Proteome of wild-type cultured human cells (whole-cell lysate) (rows 1–386 of 3867)

Whole-cell protein was measured in unmodified human cultured cells that serve as the parental control in a study of OCIAD1, a mitochondrial membrane protein also partly found at peroxisomes. Proteins were recovered from the pellet left after lipid extraction with methanol, then dissolved in urea and digested with trypsin for label-free quantification. The cell line is not named in the study description.

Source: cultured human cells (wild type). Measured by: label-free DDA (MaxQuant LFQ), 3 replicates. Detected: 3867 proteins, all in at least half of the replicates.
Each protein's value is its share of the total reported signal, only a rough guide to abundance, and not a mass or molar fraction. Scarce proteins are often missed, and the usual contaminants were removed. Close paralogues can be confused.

| Rank | Gene name | Amount (%) |
| --- | --- | --- |
| 1 | H2BC14/H2BC15/H2BC9/… | 4.5 |
| 2 | H2AC20/H2AC18 | 3.9 |
| 3 | ACTG1 | 2.5 |
| 4 | H4C1 | 1.9 |
| 5 | H1-4 | 1.9 |
| 6 | H1-2 | 1.3 |
| 7 | H3C15 | 1.3 |
| 8 | HNRNPA2B1 | 0.91 |
| 9 | MDH2 | 0.91 |
| 10 | GAPDH | 0.91 |
| 11 | HSPD1 | 0.9 |
| 12 | CSE1L | 0.84 |
| 13 | C1QBP | 0.83 |
| 14 | H2BC21/H2BC3/H2BC17 | 0.77 |
| 15 | TUBB4B | 0.75 |
| 16 | TUBA1B/TUBA4A | 0.63 |
| 17 | EEF1A1/EEF1A1P5 | 0.6 |
| 18 | ATP5F1B | 0.59 |
| 19 | HSPA1A/HSPA1B | 0.55 |
| 20 | VIM | 0.55 |
| 21 | H2AZ2/H2AZ1 | 0.55 |
| 22 | HNRNPA1/HNRNPA1L2 | 0.52 |
| 23 | NPM1 | 0.47 |
| 24 | HSP90AB1 | 0.46 |
| 25 | ATP5F1A | 0.44 |
| 26 | TUBB | 0.43 |
| 27 | HNRNPU | 0.43 |
| 28 | HSPA9 | 0.39 |
| 29 | PRDX3 | 0.37 |
| 30 | EIF3I | 0.36 |
| 31 | HSP90B1 | 0.33 |
| 32 | HNRNPC | 0.32 |
| 33 | TUBB2B | 0.32 |
| 34 | ENO1 | 0.32 |
| 35 | VDAC1 | 0.31 |
| 36 | HSPE1 | 0.3 |
| 37 | PRDX1 | 0.29 |
| 38 | SRSF3 | 0.29 |
| 39 | MRPL12 | 0.29 |
| 40 | SLC25A3 | 0.27 |
| 41 | NME2 | 0.26 |
| 42 | SF3B1 | 0.25 |
| 43 | TUFM | 0.25 |
| 44 | ECHS1 | 0.25 |
| 45 | ERH | 0.25 |
| 46 | CALR | 0.25 |
| 47 | VDAC2 | 0.24 |
| 48 | HNRNPK | 0.24 |
| 49 | GOT2 | 0.24 |
| 50 | LRPPRC | 0.22 |
| 51 | SLC25A11 | 0.22 |
| 52 | HSPA5 | 0.21 |
| 53 | PKM | 0.21 |
| 54 | HNRNPH1 | 0.21 |
| 55 | HNRNPA3 | 0.21 |
| 56 | YWHAE | 0.21 |
| 57 | PHB1 | 0.21 |
| 58 | H2AC6/H2AC25/H2AC4 | 0.2 |
| 59 | LDHB | 0.2 |
| 60 | RPL7 | 0.2 |
| 61 | PHB2 | 0.19 |
| 62 | LMNB1 | 0.19 |
| 63 | ATP5PD | 0.19 |
| 64 | SNRPD1 | 0.19 |
| 65 | SNRPF | 0.19 |
| 66 | RPL4 | 0.18 |
| 67 | RPLP1 | 0.18 |
| 68 | HSD17B10 | 0.18 |
| 69 | CS | 0.18 |
| 70 | SHMT2 | 0.18 |
| 71 | SLC25A6 | 0.17 |
| 72 | LRRC59 | 0.17 |
| 73 | ALDOA | 0.17 |
| 74 | ACAT1 | 0.16 |
| 75 | ALYREF | 0.16 |
| 76 | HNRNPD | 0.16 |
| 77 | HSPA8 | 0.16 |
| 78 | SLC25A5 | 0.16 |
| 79 | GANAB | 0.15 |
| 80 | COX4I1 | 0.15 |
| 81 | SRSF7 | 0.15 |
| 82 | P4HB | 0.15 |
| 83 | GNB1 | 0.15 |
| 84 | OAT | 0.15 |
| 85 | ATP5PO | 0.15 |
| 86 | DHX9 | 0.15 |
| 87 | MACROH2A1 | 0.15 |
| 88 | EEF2 | 0.15 |
| 89 | ATP5F1D | 0.15 |
| 90 | SDHA | 0.15 |
| 91 | PDIA6 | 0.15 |
| 92 | HNRNPL | 0.15 |
| 93 | EIF4A1 | 0.15 |
| 94 | KRT8 | 0.14 |
| 95 | UQCRH/UQCRHL | 0.14 |
| 96 | ALDH18A1 | 0.14 |
| 97 | GOLGA3 | 0.14 |
| 98 | CHCHD2 | 0.14 |
| 99 | CHD1 | 0.14 |
| 100 | MATR3 | 0.14 |
| 101 | RPLP2 | 0.14 |
| 102 | PPIA | 0.14 |
| 103 | H3-3A | 0.13 |
| 104 | KRT18 | 0.13 |
| 105 | CANX | 0.13 |
| 106 | RPL23 | 0.13 |
| 107 | SFPQ | 0.13 |
| 108 | YBX1 | 0.13 |
| 109 | CYB5B | 0.13 |
| 110 | RPL22 | 0.13 |
| 111 | RPS6 | 0.13 |
| 112 | NCL | 0.13 |
| 113 | RPSA/RPSA2 | 0.12 |
| 114 | NDUFA8 | 0.12 |
| 115 | LDHA | 0.12 |
| 116 | ANXA2/ANXA2P2 | 0.12 |
| 117 | RPL7A | 0.12 |
| 118 | PTBP1 | 0.12 |
| 119 | SERPINH1 | 0.12 |
| 120 | RPS5 | 0.12 |
| 121 | GPI | 0.12 |
| 122 | HNRNPDL | 0.12 |
| 123 | BASP1 | 0.12 |
| 124 | HNRNPR | 0.11 |
| 125 | XRCC5 | 0.11 |
| 126 | NONO | 0.11 |
| 127 | PDIA3 | 0.11 |
| 128 | RBMX | 0.11 |
| 129 | DPYSL5 | 0.11 |
| 130 | RPL27 | 0.11 |
| 131 | CKB | 0.11 |
| 132 | EIF5A/EIF5AL1 | 0.11 |
| 133 | PDHB | 0.11 |
| 134 | CCT7 | 0.11 |
| 135 | IMMT | 0.11 |
| 136 | HACD3 | 0.11 |
| 137 | RPL32 | 0.11 |
| 138 | RPL11 | 0.11 |
| 139 | HNRNPM | 0.11 |
| 140 | MYL6 | 0.11 |
| 141 | RPL23A | 0.1 |
| 142 | RPS27 | 0.1 |
| 143 | TRAP1 | 0.1 |
| 144 | STOML2 | 0.1 |
| 145 | DARS1 | 0.1 |
| 146 | ATP5MK | 0.1 |
| 147 | PFN1 | 0.1 |
| 148 | PARP1 | 0.1 |
| 149 | MYO1C | 0.099 |
| 150 | ATP5PB | 0.099 |
| 151 | SNU13 | 0.099 |
| 152 | RPS8 | 0.098 |
| 153 | CFL1 | 0.098 |
| 154 | RPL6 | 0.098 |
| 155 | DDX39B | 0.098 |
| 156 | KPNB1 | 0.097 |
| 157 | CKAP4 | 0.097 |
| 158 | RACK1 | 0.096 |
| 159 | RPL18 | 0.095 |
| 160 | YWHAQ | 0.094 |
| 161 | GLUD1/GLUD2 | 0.094 |
| 162 | LMAN2 | 0.093 |
| 163 | SRSF6 | 0.093 |
| 164 | TRA2A | 0.091 |
| 165 | AP3B1 | 0.091 |
| 166 | RPL30 | 0.09 |
| 167 | RPL28 | 0.09 |
| 168 | GNB2 | 0.09 |
| 169 | FASN | 0.09 |
| 170 | COX5B | 0.089 |
| 171 | COX7A2 | 0.089 |
| 172 | UQCRC1 | 0.089 |
| 173 | HNRNPH3 | 0.089 |
| 174 | SRSF1 | 0.088 |
| 175 | COX6B1 | 0.088 |
| 176 | ETFA | 0.088 |
| 177 | PRKCSH | 0.087 |
| 178 | HNRNPAB | 0.087 |
| 179 | CALU | 0.086 |
| 180 | ATP1A1 | 0.086 |
| 181 | RPN2 | 0.086 |
| 182 | YWHAB | 0.085 |
| 183 | PRDX2 | 0.085 |
| 184 | ILF2 | 0.085 |
| 185 | HSD17B4 | 0.084 |
| 186 | TOMM40 | 0.084 |
| 187 | FH | 0.083 |
| 188 | SET/SETSIP | 0.083 |
| 189 | ACADSB | 0.083 |
| 190 | PGAM1 | 0.083 |
| 191 | ECI1 | 0.082 |
| 192 | BCAP31 | 0.082 |
| 193 | HSP90AA1 | 0.082 |
| 194 | RPL31 | 0.081 |
| 195 | RAN | 0.081 |
| 196 | PARK7 | 0.081 |
| 197 | ATP5MF | 0.081 |
| 198 | HNRNPA0 | 0.081 |
| 199 | PCBP1 | 0.081 |
| 200 | CBX3 | 0.08 |
| 201 | CLTC | 0.08 |
| 202 | HADHB | 0.08 |
| 203 | RPS7 | 0.079 |
| 204 | RPN1 | 0.079 |
| 205 | RPL29 | 0.079 |
| 206 | ATP5ME | 0.078 |
| 207 | XRCC6 | 0.078 |
| 208 | RPL26 | 0.078 |
| 209 | VDAC3 | 0.078 |
| 210 | RPS20 | 0.077 |
| 211 | HMGA1 | 0.077 |
| 212 | RANGAP1 | 0.077 |
| 213 | ACO2 | 0.077 |
| 214 | DDX21 | 0.076 |
| 215 | RPL17 | 0.076 |
| 216 | RBM3 | 0.076 |
| 217 | MT-CO2 | 0.076 |
| 218 | COX5A | 0.076 |
| 219 | PGK1 | 0.076 |
| 220 | RPL14 | 0.076 |
| 221 | IARS2 | 0.076 |
| 222 | CALM3/CALM2/CALM1 | 0.075 |
| 223 | CACYBP | 0.075 |
| 224 | TIMM13 | 0.075 |
| 225 | ACTN4 | 0.075 |
| 226 | DLAT | 0.074 |
| 227 | RPL8 | 0.074 |
| 228 | ATP5F1C | 0.074 |
| 229 | RPL27A | 0.074 |
| 230 | EEF1D | 0.074 |
| 231 | TXNDC5 | 0.073 |
| 232 | PRPF19 | 0.073 |
| 233 | RPL13 | 0.073 |
| 234 | RAP1B/RAP1BL | 0.072 |
| 235 | FBL | 0.072 |
| 236 | PPIF | 0.072 |
| 237 | SCO1 | 0.072 |
| 238 | SNRPD3 | 0.072 |
| 239 | YWHAZ | 0.071 |
| 240 | AK2 | 0.071 |
| 241 | NOLC1 | 0.071 |
| 242 | PRKDC | 0.071 |
| 243 | BCLAF1 | 0.071 |
| 244 | CYB5R3 | 0.07 |
| 245 | DDOST | 0.07 |
| 246 | RPL10A | 0.07 |
| 247 | VCP | 0.07 |
| 248 | ILF3 | 0.07 |
| 249 | SOD2 | 0.069 |
| 250 | PA2G4 | 0.069 |
| 251 | RPL12 | 0.069 |
| 252 | TMPO | 0.069 |
| 253 | TOP2A | 0.069 |
| 254 | RPS18 | 0.069 |
| 255 | SYNE2 | 0.069 |
| 256 | IDH3A | 0.069 |
| 257 | RCN2 | 0.068 |
| 258 | PMPCA | 0.068 |
| 259 | PRDX4 | 0.068 |
| 260 | HMGA2 | 0.067 |
| 261 | NAP1L1 | 0.067 |
| 262 | SLC25A4 | 0.067 |
| 263 | RAB5C | 0.067 |
| 264 | HINT2 | 0.067 |
| 265 | SYNCRIP | 0.067 |
| 266 | CD2AP | 0.067 |
| 267 | PGAM5 | 0.066 |
| 268 | SAFB | 0.066 |
| 269 | RPS11 | 0.066 |
| 270 | U2AF1 | 0.065 |
| 271 | MRPL50 | 0.065 |
| 272 | EEF1G | 0.065 |
| 273 | ETFB | 0.064 |
| 274 | ELAVL1 | 0.064 |
| 275 | SUMO2 | 0.064 |
| 276 | RBBP7 | 0.064 |
| 277 | GATD3 | 0.064 |
| 278 | RSL1D1 | 0.063 |
| 279 | IDH3B | 0.063 |
| 280 | KHSRP | 0.063 |
| 281 | UQCRC2 | 0.062 |
| 282 | BANF1 | 0.062 |
| 283 | ATAD3A | 0.062 |
| 284 | RPS4X | 0.062 |
| 285 | MYH9 | 0.061 |
| 286 | HADHA | 0.061 |
| 287 | SRSF9 | 0.061 |
| 288 | SCP2 | 0.061 |
| 289 | RPL18A | 0.061 |
| 290 | BSG | 0.061 |
| 291 | SRSF2 | 0.06 |
| 292 | PRDX5 | 0.06 |
| 293 | RAB6A | 0.06 |
| 294 | DLD | 0.06 |
| 295 | GSTP1 | 0.06 |
| 296 | RPS3A | 0.06 |
| 297 | TIMM50 | 0.06 |
| 298 | RPL21 | 0.06 |
| 299 | RPS10 | 0.059 |
| 300 | ATP5IF1 | 0.059 |
| 301 | SRPK1 | 0.059 |
| 302 | KRT19 | 0.059 |
| 303 | RPS25 | 0.059 |
| 304 | GNAI3 | 0.058 |
| 305 | PCBP2 | 0.057 |
| 306 | PPP2R1A | 0.057 |
| 307 | CCT5 | 0.057 |
| 308 | TMEM109 | 0.057 |
| 309 | RPL3 | 0.057 |
| 310 | DDX17 | 0.057 |
| 311 | FUS | 0.057 |
| 312 | IGF2BP1 | 0.056 |
| 313 | RPS23 | 0.056 |
| 314 | RPS3 | 0.056 |
| 315 | PITRM1 | 0.056 |
| 316 | CCT2 | 0.056 |
| 317 | DDX3X/DDX3Y | 0.056 |
| 318 | COX6C | 0.056 |
| 319 | ATP5MG | 0.056 |
| 320 | H1-3 | 0.056 |
| 321 | NDUFS1 | 0.055 |
| 322 | GDI2 | 0.055 |
| 323 | KPNA2 | 0.055 |
| 324 | GRSF1 | 0.055 |
| 325 | CCT8 | 0.055 |
| 326 | LMNA | 0.055 |
| 327 | TRIM4 | 0.054 |
| 328 | RPL15 | 0.054 |
| 329 | RPL5 | 0.054 |
| 330 | ME2 | 0.054 |
| 331 | TRIM28 | 0.054 |
| 332 | SLC25A1 | 0.054 |
| 333 | ATP2A2 | 0.054 |
| 334 | TACO1 | 0.053 |
| 335 | TARDBP | 0.053 |
| 336 | SRP9 | 0.053 |
| 337 | RPS13 | 0.053 |
| 338 | RPS12 | 0.053 |
| 339 | RAB1B/RAB1C | 0.053 |
| 340 | ANP32A | 0.053 |
| 341 | EIF6 | 0.052 |
| 342 | RPL19 | 0.052 |
| 343 | DBN1 | 0.052 |
| 344 | AIFM1 | 0.052 |
| 345 | TAF15 | 0.052 |
| 346 | SLIRP | 0.052 |
| 347 | UBA1 | 0.052 |
| 348 | RPS16 | 0.052 |
| 349 | ATP1B3 | 0.052 |
| 350 | TCP1 | 0.051 |
| 351 | CCT3 | 0.051 |
| 352 | FLNA | 0.051 |
| 353 | RAB10 | 0.051 |
| 354 | SRP14 | 0.051 |
| 355 | CHCHD3 | 0.051 |
| 356 | GATAD2A | 0.051 |
| 357 | MDC1 | 0.051 |
| 358 | MTHFD1L | 0.051 |
| 359 | ACAA2 | 0.051 |
| 360 | RPL35 | 0.051 |
| 361 | PDIA4 | 0.051 |
| 362 | RPS27A/UBA52/UBB/… | 0.05 |
| 363 | RPS2 | 0.05 |
| 364 | EBP | 0.05 |
| 365 | TPM4 | 0.05 |
| 366 | CTNNA1 | 0.05 |
| 367 | RBBP4 | 0.05 |
| 368 | RPLP0/RPLP0P6 | 0.05 |
| 369 | CCT4 | 0.05 |
| 370 | SNRPD2 | 0.05 |
| 371 | H1-10 | 0.049 |
| 372 | ITGB1 | 0.049 |
| 373 | SF3B2 | 0.049 |
| 374 | COA3 | 0.049 |
| 375 | PCNA | 0.049 |
| 376 | RBM8A | 0.048 |
| 377 | NDUFA5 | 0.048 |
| 378 | UCHL1 | 0.048 |
| 379 | PDHA1 | 0.048 |
| 380 | EIF4A3 | 0.048 |
| 381 | RAB11B | 0.048 |
| 382 | CCT6A | 0.048 |
| 383 | RPS9 | 0.048 |
| 384 | LONP1 | 0.047 |
| 385 | PPIB | 0.047 |
| 386 | MYH10 | 0.047 |

Core histones, histone H1 variants and cytoplasmic actin lead the list, followed by tubulins, GAPDH, elongation factor 1-alpha and hnRNPs, as expected for a whole-cell lysate. Mitochondrial matrix and inner-membrane proteins such as MDH2, HSPD1, C1QBP, ATP synthase subunits and PRDX3 also rank high. The strong histone signal may partly reflect the urea extraction of a precipitated pellet.